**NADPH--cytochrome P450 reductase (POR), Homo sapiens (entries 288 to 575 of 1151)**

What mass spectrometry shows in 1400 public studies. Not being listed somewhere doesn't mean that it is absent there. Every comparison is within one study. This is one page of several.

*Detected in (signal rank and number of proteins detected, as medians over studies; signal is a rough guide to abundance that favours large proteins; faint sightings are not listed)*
iPSC-derived astrocytes — rank 970 of 6800 (4 studies, 360 to 2000)
C1R cells — rank 560 of 2200 (1 study)
right atrial appendage — rank 750 of 3900 (1 study)
patient-derived glioblastoma cells — rank 760 of 4100 (1 study)
glioblastoma cells — rank 850 of 5000 (6 studies, 290 to 1300)
HEK293A cells — rank 790 of 4400 (1 study)
temporal cortex — rank 830 of 4800 (2 studies, 500 to 1200)
293T cells — rank 880 of 5400 (2 studies, 600 to 1200)
low-grade serous ovarian carcinoma cell lines — rank 890 of 5500 (1 study)
ACH-3P cells — rank 610 of 2600 (1 study)
liver sinusoidal endothelial cells — rank 1000 of 6800 (1 study)
prefrontal cortex — rank 1100 of 8500 (1 study)
osteosarcoma cells — rank 1000 of 7100 (1 study)
iPSC-derived retinal pigment epithelium — rank 1100 of 7600 (1 study)
olfactory neuroepithelial cells — rank 660 of 2900 (1 study)
iPSC-derived astrocytes (Homo sapiens with JC polyomavirus) — rank 1100 of 7600 (1 study)
U1 cells (Homo sapiens with Human immunodeficiency virus 1) — rank 980 of 6400 (1 study)
lung — rank 780 of 4000 (8 studies, middle half 650 to 960)
SUM159PT cells — rank 910 of 5600 (6 studies, 470 to 1300)
foreskin fibroblasts — rank 670 of 3000 (3 studies, 660 to 1000)
naive pluripotent stem cells — rank 800 of 4300 (1 study)
circulating osteoprogenitor cells — rank 660 of 2900 (1 study)
neural progenitor cells — rank 1000 of 6500 (4 studies, 520 to 1100)
microglia — rank 1100 of 7200 (1 study)
neural stem cell spheroids — rank 640 of 2600 (1 study)
prostate — rank 850 of 4700 (2 studies, 240 to 1500)
double-positive cells — rank 940 of 5800 (1 study)
D283 Med cells — rank 1200 of 9600 (1 study)
vertebra — rank 940 of 5700 (1 study)
3D bone model — rank 720 of 3300 (1 study)
NT2-D1 cells — rank 870 of 4800 (1 study)
HFFF-TERT fibroblasts (Homo sapiens with Human betaherpesvirus 5) — rank 1000 of 7000 (2 studies, 580 to 1500)
Mast97 cells — rank 1200 of 8700 (1 study)
HCT116 cells — rank 920 of 5400 (32 studies, middle half 700 to 1100)
RKO cells — rank 910 of 5200 (9 studies, middle half 780 to 1200)
Huh7 cells (Homo sapiens with Dengue virus) — rank 540 of 1800 (1 study)
Ishikawa cells — rank 930 of 5400 (2 studies, 420 to 1400)
intestine — rank 640 of 2600 (1 study)
2102Ep cells — rank 720 of 3200 (1 study)
iPSC-derived cardiac cells — rank 1100 of 6800 (1 study)
1411H cells — rank 580 of 2100 (1 study)
iPSC-derived neural stem cells — rank 500 of 1500 (1 study)
neurons — rank 980 of 5800 (1 study)
bronchial epithelial cells — rank 790 of 3700 (3 studies, 590 to 1100)
synovial membrane — rank 1100 of 7000 (1 study)
COR-L24 cells — rank 1200 of 8500 (1 study)
SCC-25 cells — rank 750 of 3300 (1 study)
HPAC cells — rank 1000 of 6100 (1 study)
UM-UC-3 cells — rank 850 of 4100 (2 studies, 780 to 920)
KBM-7 cells — rank 1100 of 7500 (1 study)
lung alveoli — rank 550 of 1700 (1 study)
skin fibroblasts — rank 870 of 4300 (8 studies, middle half 650 to 1300)
cancer-associated fibroblasts — rank 1100 of 6700 (2 studies, 850 to 1300)
T47D cells — rank 880 of 4300 (8 studies, middle half 730 to 1100)
HT-29 cells — rank 1100 of 7100 (6 studies, 690 to 1900)
TEX cells — rank 1100 of 6800 (1 study)
DU145 cells — rank 1100 of 6200 (2 studies, 820 to 1300)
pleura — rank 1000 of 5500 (1 study)
iPSC-derived macrophages — rank 920 of 4500 (4 studies, 550 to 1400)
2-cell embryo — rank 1100 of 6100 (1 study)
VM-Cub-1 cells — rank 670 of 2400 (1 study)
OV81.2 cells — rank 1200 of 7200 (1 study)
LN-229 cells — rank 740 of 2900 (1 study)
hippocampal graft (Homo sapiens with Mus musculus) — rank 1200 of 7600 (1 study)
pancreatic tumor — rank 980 of 5100 (4 studies, 820 to 1200)
HK-2 cells — rank 940 of 4600 (2 studies, 920 to 950)
telencephalic organoids — rank 1100 of 5900 (1 study)
hepatocyte-like cells — rank 790 of 3300 (1 study)
amnion — rank 640 of 2100 (1 study)
SiHa cells (Homo sapiens with Human papillomavirus type 16) — rank 880 of 3900 (1 study)
CD4+ T cells — rank 1200 of 7700 (2 studies, 520 to 2000)
KCNR cells — rank 1300 of 8700 (1 study)
MAST109 cells — rank 1300 of 8700 (1 study)
skeletal muscle myotubes — rank 830 of 3400 (2 studies, 420 to 1200)
HFF-1 cells (Homo sapiens with Monkeypox virus) — rank 790 of 3000 (1 study)
SK-MEL-239 cells — rank 980 of 4700 (1 study)
brainstem organoids — rank 790 of 3000 (1 study)
esophagus — rank 760 of 2800 (6 studies, 380 to 1500)
dentate gyrus — rank 1000 of 4900 (1 study)
endothelial cells — rank 950 of 4300 (1 study)
brain organoids (Homo sapiens with Oropouche virus) — rank 1000 of 5200 (1 study)
visceral adipose tissue — rank 690 of 2300 (3 studies, 410 to 1100)
iPSC-derived neural stem cells (Homo sapiens with Zika virus) — rank 560 of 1500 (1 study)
neuroepithelial stem cells — rank 820 of 3200 (1 study)
22Rv1 cells — rank 1000 of 5100 (9 studies, middle half 880 to 1400)
Huh7 cells (Homo sapiens with Zika virus) — rank 620 of 1800 (1 study)
NCI-H838 cells — rank 820 of 3100 (1 study)
stratum corneum — rank 870 of 3500 (1 study)
RD cells (Homo sapiens with Enterovirus A71) — rank 750 of 2600 (1 study)
Huh7 cells (Homo sapiens with Poliovirus) — rank 620 of 1800 (1 study)
SCaBER cells — rank 1100 of 5400 (1 study)
fibroblasts — rank 1100 of 5700 (6 studies, 880 to 1400)
pancreatic stellate cells — rank 960 of 4200 (1 study)
SW1990 cells — rank 1200 of 7000 (1 study)
SW620 cells — rank 1200 of 6700 (4 studies, 550 to 1800)
SU-DIPGXIII cells — rank 760 of 2600 (1 study)
SH-SY5Y cells — rank 1300 of 7100 (15 studies, middle half 900 to 1500)
epidermis — rank 640 of 1900 (3 studies, 530 to 1200)
intrahepatic cholangiocarcinoma cell lines — rank 770 of 2700 (1 study)
skin tumor — rank 1200 of 6500 (1 study)
HD-MB03 cells — rank 990 of 4300 (2 studies, 560 to 1400)
thyroid — rank 670 of 1900 (3 studies, 310 to 810)
HFF cells infected with parasites (Toxoplasma gondii with Homo sapiens) — rank 960 of 4000 (1 study)
trophectoderm-like cells — rank 1400 of 8600 (1 study)
ERα-CALUX cells — rank 1000 of 4700 (1 study)
NCI-H929 cells — rank 1400 of 8500 (1 study)
iPSC-derived podocytes — rank 890 of 3400 (1 study)
KG-1 cells — rank 1200 of 6000 (1 study)
MCF10A cells — rank 1100 of 5600 (9 studies, middle half 1000 to 1600)
iPSC-derived cardiomyocyte differentiation culture — rank 1000 of 4400 (1 study)
cortical neurons — rank 710 of 2200 (1 study)
K562 cells — rank 1200 of 5900 (23 studies, middle half 810 to 1400)
cancer cell lines — rank 1300 of 6900 (2 studies, 590 to 2000)
NT2 cells — rank 1200 of 6100 (2 studies, 980 to 1400)
meibomian gland carcinoma cells — rank 950 of 3800 (1 study)
head and neck squamous cell carcinoma tumor — rank 1500 of 9200 (1 study)
ReN-derived astrocytes — rank 750 of 2300 (1 study)
peripheral blood mononuclear cells — rank 1200 of 6100 (4 studies, 1000 to 2800)
brain microvascular endothelial cells — rank 1100 of 4900 (5 studies, 860 to 2200)
aortic endothelial cells — rank 1200 of 6100 (2 studies, 940 to 1500)
bronchoalveolar lavage fluid — rank 890 of 3200 (2 studies, 630 to 1100)
synovial fibroblasts — rank 1200 of 6000 (1 study)
liver endothelial cells — rank 1400 of 8400 (1 study)
colorectal adenoma — rank 1100 of 5200 (2 studies, 1000 to 1200)
breast — rank 1000 of 4200 (4 studies, 940 to 1200)
fibroblasts (Homo sapiens with Murine respirovirus) — rank 1400 of 7300 (1 study)
JHOC-5 cells — rank 1300 of 6900 (2 studies, 960 to 1700)
perirhinal cortex — rank 1100 of 4900 (1 study)
giant cell tumor of bone cells — rank 1300 of 7000 (1 study)
blood outgrowth endothelial cells — rank 1400 of 8300 (1 study)
iPSC-derived midbrain dopaminergic neurons — rank 1300 of 6800 (2 studies, 1200 to 1400)
amniotic fluid cells — rank 830 of 2700 (1 study)
A431 cells — rank 1200 of 6200 (4 studies, 610 to 1600)
LS174T cells — rank 1100 of 4700 (2 studies, 770 to 1400)
A2780 cells — rank 1400 of 7300 (3 studies, 830 to 3200)
HL-60 cells — rank 1200 of 5500 (4 studies, 660 to 1500)
CA1 region of hippocampus — rank 1200 of 5300 (1 study)
451Lu cells — rank 1000 of 4000 (1 study)
lentoid bodies — rank 1500 of 8700 (1 study)
lymphoblastoid cells — rank 980 of 3600 (2 studies, 790 to 1200)
iris — rank 860 of 2800 (1 study)
astrocytes — rank 1100 of 4800 (2 studies, 710 to 1600)
exocrine pancreas parenchyma — rank 820 of 2500 (1 study)
PC-3 cells — rank 1300 of 5800 (10 studies, middle half 980 to 1600)
NCH82 cells — rank 840 of 2600 (1 study)
pancreatic ductal adenocarcinoma xenograft (Homo sapiens with Mus musculus) — rank 870 of 2800 (1 study)
colorectal tumor — rank 1000 of 4000 (5 studies, 730 to 1600)
MDA-MB-415 cells — rank 1000 of 4000 (1 study)
monocyte-derived mature dendritic cells — rank 1000 of 3900 (1 study)
HFFF2 cells — rank 1400 of 6700 (1 study)
H1688 cells — rank 780 of 2200 (1 study)
pancreatic islets — rank 1200 of 4700 (3 studies, 860 to 1700)
pancreatic cancer cell lines — rank 1000 of 3500 (1 study)
iPSC-derived microglia — rank 1200 of 4800 (4 studies, 770 to 1600)
JJN-3 cells — rank 1600 of 8400 (1 study)
urine — rank 830 of 2300 (2 studies, 540 to 1100)
EA.hy926 cells — rank 1500 of 7900 (2 studies, 600 to 2400)
cardiac endothelial cells — rank 1600 of 8400 (1 study)
mesangial cells — rank 1400 of 6800 (1 study)
lymph node — rank 770 of 2000 (1 study)
HLE-B3 cells — rank 1200 of 4600 (1 study)
LX-2 cells — rank 1500 of 7300 (2 studies, 870 to 2100)
T24 cells — rank 1400 of 6400 (2 studies, 1000 to 1800)
HEK293T cells (Homo sapiens with Severe acute respiratory syndrome coronavirus 2) — rank 1300 of 5200 (1 study)
HCC827 cells — rank 1200 of 4500 (2 studies, 410 to 1900)
limbal epithelial stem cells — rank 1100 of 4100 (1 study)
HEK293T cells — rank 1300 of 5500 (42 studies, middle half 990 to 1600)
monocyte-derived dendritic cells — rank 800 of 2100 (1 study)
ChiPS4 cells — rank 1100 of 3900 (1 study)
CuFi-5 cells — rank 1100 of 3700 (1 study)
peripheral blood AML blasts — rank 1300 of 5500 (1 study)
HFFF-TERT fibroblasts — rank 1500 of 6900 (2 studies, 1300 to 1600)
PNT1A cells — rank 1300 of 5300 (1 study)
DKFZ-BT40 cells — rank 1300 of 5600 (1 study)
EBC-1 cells — rank 1200 of 5000 (2 studies, 1200 to 1300)
DKFZ-BT66 cells — rank 1300 of 5700 (1 study)
intervertebral disc (Homo sapiens with Mycobacterium tuberculosis) — rank 660 of 1400 (1 study)
HCC1937 cells — rank 1100 of 4100 (1 study)
colon — rank 1200 of 4400 (6 studies, 730 to 2400)
H460 cells — rank 1200 of 4800 (2 studies, 920 to 1500)
SKM-1 cells — rank 1400 of 6000 (1 study)
myoblasts — rank 920 of 2700 (2 studies, 610 to 1200)
brain endothelial cells — rank 1600 of 8500 (1 study)
RS4;11 cells — rank 1400 of 5800 (1 study)
colon mucosa — rank 1100 of 3700 (4 studies, 920 to 1200)
kidney endothelial cells — rank 1600 of 8500 (1 study)
dermal fibroblasts — rank 1300 of 5000 (9 studies, middle half 780 to 1400)
pancreatic neuroendocrine neoplasm — rank 1500 of 7000 (1 study)
entorhinal cortex — rank 1200 of 4800 (1 study)
SK-MEL-2 cells — rank 1500 of 6600 (1 study)
dermal microvascular endothelial cells — rank 1500 of 6700 (2 studies, 690 to 2300)
endothelial colony forming cells — rank 1600 of 8300 (1 study)
gastric tumor stroma — rank 710 of 1500 (1 study)
diffuse intrinsic pontine glioma cells — rank 1000 of 3300 (1 study)
middle temporal gyrus — rank 1000 of 3200 (1 study)
HMy2.C1R cells — rank 1600 of 7700 (1 study)
SKOV3-IP1 cells — rank 1400 of 6300 (1 study)
MKN cells — rank 860 of 2200 (1 study)
dermal lymphatic endothelial cells — rank 1200 of 4600 (1 study)
ES-2 cells — rank 1300 of 4800 (1 study)
CHME3 cells — rank 1100 of 3800 (1 study)
seminal vesicle — rank 780 of 1800 (1 study)
HFFF-TERT fibroblasts (Homo sapiens with Vaccinia virus) — rank 1500 of 6900 (2 studies, 1400 to 1600)
oocytes — rank 800 of 1900 (1 study)
BJ fibroblasts — rank 920 of 2500 (1 study)
MDA-MB-231 cells — rank 1300 of 4700 (33 studies, middle half 1000 to 1900)
HPNE cells — rank 1300 of 4900 (1 study)
THP-1 cells (Homo sapiens with Semliki Forest virus) — rank 1300 of 4900 (1 study)
Capan-2 cells — rank 900 of 2400 (3 studies, 310 to 940)
EOL-1 cells — rank 1400 of 5900 (1 study)
lung endothelial cells — rank 1700 of 8500 (1 study)
luminal progenitor cells — rank 1400 of 5800 (1 study)
tumor — rank 1500 of 6200 (1 study)
N/TERT keratinocytes — rank 1300 of 4700 (1 study)
melanoma — rank 1600 of 7300 (3 studies, 1100 to 1800)
OCI-Ly1 cells — rank 1700 of 7900 (1 study)
tumor-associated macrophages — rank 1300 of 4700 (2 studies, 550 to 2000)
decidua — rank 830 of 1900 (1 study)
HEK293 cells — rank 1500 of 6000 (47 studies, middle half 1100 to 1900)
mesenchymal stem cells — rank 1300 of 4800 (4 studies, 780 to 1900)
MM6 cells — rank 1500 of 5900 (1 study)
HUVEC-CS cells — rank 1500 of 5900 (1 study)
iPSC-derived endothelial cells — rank 1600 of 6700 (1 study)
cultured breast cell line — rank 1600 of 6900 (1 study)
THP-1 cells — rank 1300 of 4400 (18 studies, middle half 940 to 1700)
Ewing sarcoma cells — rank 1600 of 7300 (1 study)
LNCaP cells — rank 1400 of 5000 (8 studies, middle half 1200 to 1500)
duodenum — rank 700 of 1300 (2 studies, 700 to 710)
bone marrow plasma cells — rank 1400 of 4900 (2 studies, 1200 to 1500)
BJ-5ta cells — rank 1600 of 6400 (1 study)
HT-1080 cells — rank 1400 of 5000 (5 studies, 930 to 1700)
BE(2)-C cells — rank 1400 of 5400 (2 studies, 1100 to 1800)
HFF-1 cells — rank 1300 of 4700 (4 studies, 770 to 1700)
H1944 cells — rank 1000 of 2700 (1 study)
IMR-90 cells — rank 1700 of 7500 (1 study)
blood neutrophils — rank 1200 of 3800 (9 studies, middle half 1100 to 1300)
skin — rank 1100 of 3400 (9 studies, middle half 900 to 1300)
SK-N-BE(2) cells — rank 1600 of 6600 (2 studies)
Merkel cell carcinoma xenograft tumor (Homo sapiens with Mus musculus) — rank 2000 of 11000 (1 study)
germinal vesicle oocytes — rank 1500 of 6000 (1 study)
ileal surface epithelium — rank 640 of 1100 (1 study)
MOLM-13 cells — rank 1400 of 4800 (4 studies, 1200 to 1900)
sonicate fluid — rank 1000 of 2700 (1 study)
sensorimotor cortex — rank 1100 of 3200 (1 study)
SK-N-BE(2) cells (Homo sapiens with Human alphaherpesvirus 3) — rank 1500 of 5600 (1 study)
QBI-293 cells — rank 1700 of 7000 (1 study)
iPSC-derived midbrain progenitor cells — rank 1600 of 6700 (1 study)
CD4+ CAR-T cells — rank 1400 of 5100 (1 study)
U937 cells — rank 1500 of 5400 (6 studies, 890 to 1800)
pancreas — rank 1300 of 4500 (5 studies, 950 to 1400)
low-grade serous ovarian cancer cells — rank 1200 of 3400 (1 study)
keratinocytes — rank 1300 of 4100 (6 studies, 1000 to 1500)
bone marrow mesenchymal stromal cells — rank 1400 of 4800 (2 studies, 1300 to 1400)
mature monocyte-derived dendritic cells — rank 1200 of 3800 (1 study)
ML-2 cells — rank 1500 of 5800 (1 study)
monocyte-derived mature dendritic cells (Homo sapiens with Human alphaherpesvirus 2) — rank 1200 of 3900 (1 study)
skeletal muscle — rank 1300 of 4200 (5 studies, 470 to 2600)
Mono-Mac-6 cells — rank 1600 of 6000 (1 study)
VCaP cells — rank 1600 of 6300 (2 studies, 1500 to 1700)
HUVEC — rank 1600 of 6300 (6 studies, 1000 to 2000)
MM.1S cells — rank 1500 of 5600 (8 studies, middle half 1200 to 2000)
alveoli — rank 760 of 1400 (1 study)
oral squamous cell carcinoma — rank 1400 of 4600 (1 study)
786-O cells — rank 890 of 1900 (2 studies, 850 to 920)
TIG-3 cells — rank 1700 of 6700 (1 study)
LM2 cells — rank 1700 of 7400 (1 study)
NCI-H292 cells — rank 1600 of 6000 (1 study)
gastric tumor tissue immune cells — rank 820 of 1600 (1 study)
terminal ileum — rank 800 of 1500 (1 study)
mature monocyte-derived dendritic cells (Homo sapiens with human herpesvirus 2) — rank 1300 of 3800 (1 study)
intermediate monocytes — rank 1300 of 4100 (1 study)
JeKo-1 cells — rank 1500 of 5500 (1 study)
THP-1 cells (Homo sapiens with Mycobacterium marinum) — rank 1100 of 3100 (1 study)
substantia nigra — rank 1500 of 5000 (2 studies, 1300 to 1600)
AC16 cells — rank 1600 of 6500 (2 studies, 1600 to 1700)
EGI-1 cells — rank 1600 of 5800 (1 study)
UT-7 cells — rank 1600 of 5900 (1 study)
CD8+ CAR-T cells — rank 1600 of 6400 (1 study)
Ramos cells — rank 1500 of 5500 (4 studies, 1100 to 2300)
NCI-H1650 cells — rank 1200 of 3300 (1 study)
PL-21 cells — rank 1600 of 5700 (1 study)
BT40 cells — rank 1400 of 4600 (1 study)
hepatic progenitor cells — rank 1200 of 3400 (1 study)
LP-1 cells — rank 1900 of 8100 (1 study)
thrombus — rank 1000 of 2300 (1 study)
brain — rank 1400 of 4700 (5 studies, 1000 to 1900)
cerebral cortex — rank 1600 of 5500 (5 studies, 1200 to 2600)
cholangiocytes — rank 1800 of 7500 (1 study)